## Pseudomonas aeruginosa Ornithine carbamoyltransferase, catabolic (arcB) [P08308]

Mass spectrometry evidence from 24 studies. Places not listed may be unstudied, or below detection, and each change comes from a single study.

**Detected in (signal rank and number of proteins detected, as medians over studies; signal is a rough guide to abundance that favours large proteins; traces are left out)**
- pellicle biofilm [#24 of 1800 (1 study)]
- cultured cells [#54 of 2500 (16 studies, middle half 20 to 64)]
- cultured cells (Pseudomonas aeruginosa with Pseudomonas phage WCHPA-P1) [#81 of 3400 (1 study)]
- intracellular in epithelial cells (Pseudomonas aeruginosa with Homo sapiens) [#150 of 4200 (1 study)]
- cultured cells (Pseudomonas aeruginosa with Pseudomonas phage phiKZ) [#160 of 3000 (2 studies, 140 to 190)]

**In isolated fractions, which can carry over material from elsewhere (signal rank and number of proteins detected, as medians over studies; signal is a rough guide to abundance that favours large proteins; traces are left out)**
- cultured cells, extracellular vesicles [#32 of 1500 (2 studies, 14 to 50)]
- cultured cells, membranes [#52 of 3600 (1 study)]
- cultured cells, soluble fraction [#180 of 2200 (1 study)]
- cultured cells, culture medium [#97 of 440 (1 study)]

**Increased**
- hydrogen peroxide (2 h) vs untreated 2 h control, in Pseudomonas aeruginosa clinical isolate LESB58 grown in cation-adjusted Mueller-Hinton broth: 2.4× (n=4)
- hydrogen peroxide (2 h) vs untreated 2 h control, in Pseudomonas aeruginosa clinical isolate LESlike1 grown in cation-adjusted Mueller-Hinton broth: 1.6× (n=4)
- analog C01 vs 3O-C12-HSL, in extracellular proteins from Pseudomonas aeruginosa PA14 cultures in minimal medium: 3.9× (n=6)
- oxaborole-resistant mutant 10 vs wild type, in Pseudomonas aeruginosa cultured in LB medium to early stationary phase: 1.6× (n=4)

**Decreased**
- carbenicillin (4 h) vs untreated 4 h control, in Pseudomonas aeruginosa clinical isolate LESB58 grown in cation-adjusted Mueller-Hinton broth: 1.8× (n=4)
- piperacillin (4 h) vs untreated 4 h control, in Pseudomonas aeruginosa clinical isolate LESB58 grown in cation-adjusted Mueller-Hinton broth: 1.5× (n=4)
- nutrient-replete growth vs 48 h nitrogen starvation, in Pseudomonas aeruginosa UCBPP-PA14 cells in MOPS minimal medium: 13× (n=4)